**CAVIN1 Caveolae-associated protein 1 in Homo sapiens (entries 1 to 279 of 1119)**

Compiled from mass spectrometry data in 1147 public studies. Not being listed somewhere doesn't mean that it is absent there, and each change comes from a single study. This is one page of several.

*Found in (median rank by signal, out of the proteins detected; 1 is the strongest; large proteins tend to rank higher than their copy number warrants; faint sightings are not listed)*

* aortic smooth muscle cells	#29 of 5300 (1 study)
* TIG-3 cells	#34 of 6700 (1 study)
* cultured adipocytes	#35 of 6000 (1 study)
* synovial membrane	#48 of 7000 (1 study)
* subcutaneous adipose tissue	#34 of 3100 (4 studies, 10 to 55)
* fibroblasts (Homo sapiens with Human betaherpesvirus 5)	#58 of 6900 (1 study)
* gingival epithelial cells	#25 of 1100 (1 study)
* HFF-1 cells (Homo sapiens with Human betaherpesvirus 5)	#60 of 5100 (1 study)
* HFFF2 cells	#71 of 6700 (1 study)
* bone marrow stromal stem cells	#53 of 3700 (1 study)
* brown adipocytes	#51 of 3100 (1 study)
* liver sinusoidal endothelial cells	#78 of 6800 (1 study)
* visceral adipose tissue	#47 of 2300 (3 studies, 41 to 59)
* femoral artery	#60 of 3600 (1 study)
* fibroblasts (Homo sapiens with Murine respirovirus)	#85 of 7300 (1 study)
* olfactory neuroepithelial cells	#54 of 2900 (1 study)
* pericytes (Homo sapiens with Severe acute respiratory syndrome coronavirus 2)	#81 of 6500 (1 study)
* mesangial cells	#84 of 6800 (1 study)
* fibroblasts	#78 of 5700 (6 studies, 51 to 170)
* dermal fibroblasts	#77 of 5300 (10 studies, middle half 47 to 110)
* hTERT-BJ-5ta fibroblasts	#51 of 2300 (1 study)
* cancer-associated fibroblasts	#88 of 6700 (2 studies, 54 to 120)
* BJ-5ta cells	#86 of 6400 (1 study)
* meibomian gland carcinoma cells	#66 of 3800 (1 study)
* pericytes (Homo sapiens with Human immunodeficiency virus 1 with Severe acute respiratory syndrome coronavirus 2)	#87 of 6500 (1 study)
* endothelial colony forming cells	#100 of 8300 (1 study)
* lung	#63 of 3100 (11 studies, middle half 50 to 380)
* urinary bladder	#77 of 4600 (1 study)
* skin fibroblasts	#72 of 3900 (10 studies, middle half 46 to 91)
* thoracic aorta	#95 of 6800 (1 study)
* EA.hy926 cells	#100 of 7900 (2 studies, 50 to 160)
* dermal lymphatic endothelial cells	#80 of 4600 (1 study)
* coronary artery endothelial cells	#75 of 3900 (4 studies, 60 to 230)
* 1321N1 cells	#130 of 11000 (1 study)
* lung microvascular endothelial cells	#84 of 4600 (1 study)
* outer foreskin	#33 of 600 (1 study)
* right atrial appendage	#88 of 3900 (1 study)
* SK-OV-3 cells	#89 of 3900 (5 studies, 65 to 340)
* coronary artery smooth muscle cells	#87 of 3600 (2 studies, 86 to 88)
* pericytes	#120 of 6500 (1 study)
* cardiac fibroblasts	#82 of 3200 (2 studies, 40 to 120)
* muscle-tendon tissue	#82 of 3000 (1 study)
* inner foreskin	#38 of 580 (1 study)
* cortex-derived Silk-Ovarioids	#38 of 580 (1 study)
* CuFi-5 cells	#96 of 3700 (1 study)
* BT40 cells	#110 of 4600 (1 study)
* N/TERT-1 keratinocytes	#130 of 6900 (1 study)
* KYSE-270 cells	#150 of 8300 (1 study)
* HFF-1 cells	#110 of 4700 (4 studies, 63 to 210)
* myoblasts (Homo sapiens with Zika virus)	#95 of 3300 (1 study)
* BJ fibroblasts	#83 of 2500 (1 study)
* occipital artery	#110 of 4200 (1 study)
* cartilage chondrocytes	#93 of 3100 (1 study)
* colon submucosa/wall	#92 of 3000 (1 study)
* hepatic stellate cells	#140 of 6400 (1 study)
* brain microvascular endothelial cells	#120 of 4900 (5 studies, 80 to 150)
* infrarenal aorta	#85 of 2300 (1 study)
* adipose-derived stem cells	#100 of 3100 (1 study)
* blood outgrowth endothelial cells	#160 of 8300 (1 study)
* RCC4 cells	#150 of 6300 (1 study)
* placenta barrier model	#150 of 7000 (1 study)
* HFFF-TERT fibroblasts (Homo sapiens with human cytomegalovirus)	#140 of 5800 (1 study)
* Hs 578T cells	#140 of 5600 (2 studies, 93 to 190)
* cardiac endothelial cells	#170 of 8400 (1 study)
* alveoli	#71 of 1400 (1 study)
* endometrial stromal cells	#68 of 1300 (1 study)
* amnion	#90 of 2100 (1 study)
* lung alveoli	#81 of 1700 (1 study)
* kidney endothelial cells	#190 of 8500 (1 study)
* adipocytes	#120 of 3700 (2 studies, 15 to 230)
* temporal artery	#130 of 4200 (1 study)
* dental pulp stem cells	#140 of 4400 (1 study)
* umbilical vein endothelial cells	#130 of 4100 (6 studies, 70 to 670)
* left ventricle myocardium	#110 of 2700 (3 studies, 100 to 540)
* WI-38 cells	#100 of 2500 (1 study)
* bone marrow-derived mesenchymal stromal cells	#53 of 650 (1 study)
* medulla-derived Silk-Ovarioids	#50 of 580 (1 study)
* foreskin fibroblasts	#110 of 3000 (3 studies, 61 to 130)
* HUVEC	#160 of 6000 (7 studies, 83 to 300)
* menstrual blood-derived mesenchymal stem cells	#76 of 1300 (1 study)
* MRC-5 cells (Homo sapiens with Simian adenovirus Y25 with Severe acute respiratory syndrome coronavirus 2)	#160 of 5900 (1 study)
* olfactory mucosa	#120 of 3300 (1 study)
* osteoblasts	#180 of 7100 (1 study)
* bone marrow mesenchymal stromal cells	#150 of 4800 (2 studies, 33 to 270)
* liver endothelial cells	#200 of 8400 (1 study)
* MRC-5 cells	#130 of 3500 (3 studies, 83 to 150)
* lung endothelial cells	#200 of 8500 (1 study)
* HSMM-C3 cells	#140 of 4100 (1 study)
* right atrium	#160 of 5200 (2 studies, 130 to 190)
* peritoneum	#41 of 320 (1 study)
* HFF-1 cells (Homo sapiens with Monkeypox virus)	#130 of 3000 (1 study)
* HFFF-TERT fibroblasts (Homo sapiens with Human betaherpesvirus 5)	#190 of 7000 (2 studies, 150 to 240)
* bone marrow mesenchymal progenitor cells	#140 of 3500 (1 study)
* spleen	#130 of 3200 (1 study)
* aortic endothelial cells	#180 of 6100 (2 studies, 140 to 230)
* breast	#110 of 2300 (6 studies, 47 to 450)
* Hs 766T cells	#120 of 2400 (2 studies, 110 to 120)
* synovial fibroblasts	#110 of 2200 (3 studies, 33 to 150)
* mesenchymal stem cells	#170 of 4800 (4 studies, 67 to 360)
* brain endothelial cells	#240 of 8500 (1 study)
* articular chondrocytes	#160 of 4000 (2 studies, 110 to 210)
* SW1990 cells	#220 of 7000 (1 study)
* carotid atherosclerotic plaque	#140 of 3000 (2 studies, 110 to 170)
* HFFF-TERT fibroblasts	#220 of 6900 (2 studies, 160 to 280)
* SCaBER cells	#190 of 5400 (1 study)
* lymph node perfusate	#100 of 1500 (1 study)
* left atrial appendage	#120 of 2200 (1 study)
* left atrium	#200 of 5300 (1 study)
* U251 cells	#210 of 5400 (3 studies, 200 to 1200)
* SKOV3-IP1 cells	#220 of 6300 (1 study)
* HMC3 cells	#250 of 8100 (2 studies, 230 to 270)
* HFFF-TERT fibroblasts (Homo sapiens with Vaccinia virus)	#240 of 6900 (2 studies, 140 to 340)
* iPSC-derived endothelial cells	#240 of 6700 (1 study)
* outer annulus fibrosus	#110 of 1500 (1 study)
* coronary artery	#86 of 880 (1 study)
* HLE-B3 cells	#200 of 4600 (1 study)
* ovary	#170 of 3600 (2 studies, 96 to 250)
* fibroblastic foci	#130 of 2000 (2 studies, 100 to 160)
* HaCaT cells (Homo sapiens with Human alphaherpesvirus 1)	#220 of 5800 (1 study)
* interventricular septum	#220 of 5400 (1 study)
* myospheres	#150 of 2500 (1 study)
* skeletal muscle myotubes	#170 of 3400 (2 studies, 48 to 300)
* ACHN cells	#170 of 3400 (1 study)
* hCMEC/D3 cells	#220 of 5500 (2 studies, 72 to 370)
* ECRF24 cells	#170 of 3300 (1 study)
* gingival fibroblasts (Homo sapiens with Human alphaherpesvirus 1)	#220 of 5200 (1 study)
* myotubes	#160 of 2500 (3 studies, 74 to 200)
* IMR-90 cells	#270 of 7500 (1 study)
* trophectoderm stem cells	#170 of 3000 (1 study)
* glioma stem cells	#270 of 7000 (3 studies, 160 to 1800)
* SGBS preadipocytes	#160 of 2600 (1 study)
* anus	#160 of 2600 (1 study)
* fibroblasts (Homo sapiens with human cytomegalovirus)	#260 of 6600 (1 study)
* SK-HEP-1 cells	#200 of 3600 (1 study)
* HSC-6 cells	#180 of 3200 (1 study)
* peripheral nerve	#69 of 450 (1 study)
* HaCaT cells	#160 of 2300 (10 studies, middle half 100 to 180)
* dermis	#160 of 2300 (3 studies, 110 to 160)
* placental villi	#190 of 3200 (1 study)
* astrocytes (Homo sapiens with Severe acute respiratory syndrome coronavirus 2)	#240 of 5600 (1 study)
* PNT1A cells	#240 of 5300 (1 study)
* OKF6/TERT1 cells	#210 of 4100 (1 study)
* mitral valve	#150 of 1900 (2 studies, 130 to 160)
* cerebral arteries	#70 of 430 (1 study)
* low-grade serous ovarian carcinoma cell lines	#250 of 5500 (1 study)
* A549 cells (Homo sapiens with Human adenovirus C serotype 5)	#260 of 5600 (1 study)
* PEO1 cells	#280 of 6300 (1 study)
* trigeminal ganglion	#170 of 2300 (1 study)
* uterosacral ligament	#100 of 870 (1 study)
* proximal tubular epithelial cells	#280 of 6400 (1 study)
* ES-2 cells	#240 of 4800 (1 study)
* MDA-MB-435 cells	#160 of 2000 (1 study)
* intracranial artery	#73 of 420 (1 study)
* kidney tubular epithelial cells	#340 of 9200 (1 study)
* HCA2 fibroblasts	#160 of 2000 (1 study)
* melanoma	#310 of 7300 (3 studies, 240 to 3200)
* testicular peritubular cells	#180 of 2600 (2 studies, 100 to 260)
* placental villi (Homo sapiens with Zika virus)	#210 of 3200 (1 study)
* bone marrow stromal cells	#190 of 2800 (2 studies, 94 to 300)
* heart	#180 of 2400 (6 studies, 110 to 310)
* limbal epithelial stem cells	#240 of 4100 (1 study)
* GAMG cells	#310 of 7000 (2 studies, 200 to 430)
* colon	#250 of 4300 (9 studies, middle half 150 to 470)
* astrocytes (Homo sapiens with Human immunodeficiency virus 1 with Severe acute respiratory syndrome coronavirus 2)	#280 of 5600 (1 study)
* myoblasts	#200 of 2700 (2 studies, 100 to 290)
* left ventricle	#270 of 5000 (5 studies, 200 to 290)
* iris	#200 of 2800 (1 study)
* SCC-25 cells	#220 of 3300 (1 study)
* mature scar	#140 of 1400 (1 study)
* alveolar type 2 epithelial cells	#200 of 2600 (1 study)
* NCI-H1975 cells	#290 of 5500 (2 studies, 280 to 300)
* U-87 MG cells	#280 of 5200 (4 studies, 17 to 340)
* placenta	#180 of 2000 (2 studies, 120 to 230)
* soleus muscle	#270 of 4700 (2 studies, 220 to 320)
* epidermal keratinocytes	#220 of 2900 (3 studies, 200 to 810)
* KURAMOCHI cells	#280 of 5100 (1 study)
* NCI-H1650 cells	#230 of 3300 (1 study)
* valve interstitial cells	#350 of 7600 (1 study)
* appendix	#180 of 2000 (1 study)
* endothelial cells	#210 of 2700 (2 studies, 200 to 220)
* testis	#250 of 3900 (2 studies, 210 to 300)
* heart left ventricle	#230 of 3100 (5 studies, 170 to 360)
* BT-549 cells	#320 of 5900 (4 studies, 180 to 540)
* glioblastoma stem cells	#220 of 2900 (2 studies, 140 to 310)
* H1792 cells	#220 of 2900 (1 study)
* HUVEC-CS cells	#320 of 5900 (1 study)
* ERα-CALUX cells	#290 of 4700 (1 study)
* HGEK-16 gingival keratinocytes (Homo sapiens with Aggregatibacter aphrophilus)	#240 of 3300 (1 study)
* A1847 cells	#280 of 4400 (1 study)
* HFFF2 cells (Homo sapiens with Human betaherpesvirus 5)	#350 of 6800 (1 study)
* AC16 cells	#340 of 6500 (2 studies, 290 to 390)
* luminal progenitor cells	#330 of 5800 (1 study)
* dermal microvascular endothelial cells	#350 of 6700 (2 studies, 180 to 520)
* pancreatic tumor stroma	#190 of 1900 (1 study)
* bronchial epithelial cells (Homo sapiens with Severe acute respiratory syndrome-related coronavirus)	#320 of 5400 (1 study)
* HGEK-16 gingival keratinocytes	#240 of 3100 (1 study)
* A549 cells (Homo sapiens with Severe acute respiratory syndrome coronavirus 2)	#280 of 4100 (4 studies, 240 to 790)
* AC16 cells (Homo sapiens with Severe acute respiratory syndrome coronavirus 2)	#290 of 4400 (1 study)
* HCCLM3 cells	#340 of 5800 (1 study)
* triple-negative breast cancer cells	#210 of 2300 (1 study)
* BLM cells	#390 of 7700 (1 study)
* colon mucosa	#270 of 3700 (4 studies, 230 to 1200)
* Tig120 fibroblasts	#260 of 3500 (1 study)
* prostate	#230 of 2500 (5 studies, 140 to 2000)
* skin	#220 of 2400 (14 studies, middle half 110 to 420)
* HGEK-16 gingival keratinocytes (Homo sapiens with Aggregatibacter aphrophilus with Aggregatibacter actinomycetemcomitans)	#260 of 3300 (1 study)
* iPSC-derived astrocytes (Homo sapiens with JC polyomavirus)	#390 of 7600 (1 study)
* breast cell lines	#220 of 2300 (1 study)
* sural nerve	#140 of 920 (1 study)
* paraganglioma	#270 of 3500 (1 study)
* intracellular in epithelial cells (Pseudomonas aeruginosa with Homo sapiens)	#300 of 4200 (1 study)
* KGN cells	#290 of 4100 (3 studies, 250 to 320)
* OECM-1 cells	#380 of 6700 (1 study)
* iPSC-derived astrocytes	#380 of 6800 (4 studies, 62 to 1300)
* A-498 cells	#340 of 5300 (2 studies, 240 to 440)
* internal thoracic artery endothelial cells	#260 of 3000 (1 study)
* BEAS-2B cells	#240 of 2500 (3 studies, 180 to 600)
* cytotrophoblast progenitor cells	#260 of 2900 (1 study)
* bladder cancer cell lines	#330 of 4900 (1 study)
* cultured breast cell line	#400 of 6900 (1 study)
* bone marrow mesenchymal stem cells	#310 of 4000 (3 studies, 170 to 340)
* myocardium	#260 of 2800 (1 study)
* cholangiocytes	#420 of 7500 (1 study)
* palmar fascia	#62 of 160 (1 study)
* SNU-387 cells	#390 of 6300 (2 studies, 210 to 570)
* NP/inner annulus fibrosus	#160 of 990 (1 study)
* bronchial epithelial cells (Homo sapiens with Severe acute respiratory syndrome coronavirus 2)	#360 of 5400 (1 study)
* melanoma tumor	#260 of 2700 (1 study)
* metastatic pancreatic ductal adenocarcinoma tumor	#420 of 7000 (1 study)
* 1BR3-hTERT cells	#430 of 7400 (1 study)
* SQ20B cells	#290 of 3200 (1 study)
* LM2 cells	#430 of 7400 (1 study)
* lymph node	#230 of 2000 (1 study)
* HGEK-16 gingival keratinocytes (Homo sapiens with Aggregatibacter actinomycetemcomitans)	#300 of 3300 (1 study)
* mammary gland	#160 of 950 (1 study)
* ARPE-19 cells	#420 of 6600 (2 studies, 280 to 560)
* HBEC3-KT cells	#360 of 4600 (1 study)
* thrombus	#250 of 2300 (1 study)
* HFE cells	#220 of 1700 (1 study)
* SUM159PT cells	#400 of 5600 (6 studies, 120 to 710)
* NCI-H2030 cells	#410 of 5600 (2 studies, 280 to 540)
* A549 cells (Homo sapiens with Influenza B virus)	#400 of 5300 (1 study)
* SCC13 cells	#360 of 4400 (1 study)
* inner annulus fibrosus	#170 of 970 (1 study)
* H1975 cells	#300 of 3000 (1 study)
* HFE145 cells	#270 of 2400 (1 study)
* HBLAK cells	#280 of 2400 (1 study)
* hTERT RPE-1 cells	#480 of 7100 (3 studies, 430 to 870)
* urothelial cells	#490 of 7500 (1 study)
* MDA-MB-231 cells	#360 of 4100 (40 studies, middle half 260 to 510)
* HMEC-1 cells	#330 of 3300 (1 study)
* MD55A3 cells	#500 of 7700 (1 study)
* nucleus pulposus	#160 of 830 (1 study)
* A549 cells	#450 of 6200 (32 studies, middle half 300 to 660)
* Panc-1 cells	#350 of 3800 (8 studies, middle half 270 to 410)
* seminal vesicle	#250 of 1800 (1 study)
* HepaRG cells	#270 of 2200 (3 studies, 170 to 290)
* stem cell-derived cardiomyocyte aggregates	#360 of 4000 (1 study)
* WPMY-1 cells	#320 of 3100 (1 study)
* A431 cells	#460 of 6200 (4 studies, 450 to 680)
* keratinocytes	#380 of 4100 (6 studies, 140 to 1600)
* tumor	#470 of 6200 (1 study)
* ileum	#360 of 3500 (1 study)
* podocytes	#320 of 2700 (2 studies, 110 to 530)
* HPNE cells	#430 of 4900 (1 study)
* lung tumor	#430 of 4700 (5 studies, 300 to 750)
* aortic valve	#380 of 3800 (1 study)
* bronchial epithelial cells	#380 of 3700 (3 studies, 360 to 810)
* pancreatic tumor	#440 of 5100 (4 studies, 250 to 730)
* RPTEC/TERT1 cells	#360 of 3300 (2 studies, 320 to 400)
* JHOC-5 cells	#520 of 6900 (2 studies, 290 to 750)
* thyroid gland	#400 of 4000 (3 studies, 190 to 950)
* DU145 cells	#500 of 6200 (2 studies, 380 to 610)
* cardiac microtissue	#370 of 3300 (1 study)
* duodenum	#230 of 1300 (2 studies, 140 to 320)
* epithelial cells	#350 of 2900 (1 study)
* SNU-423 cells	#530 of 6600 (1 study)
* T24 cells	#360 of 3000 (3 studies, 240 to 1200)
* meningioma	#260 of 1600 (2 studies, 120 to 400)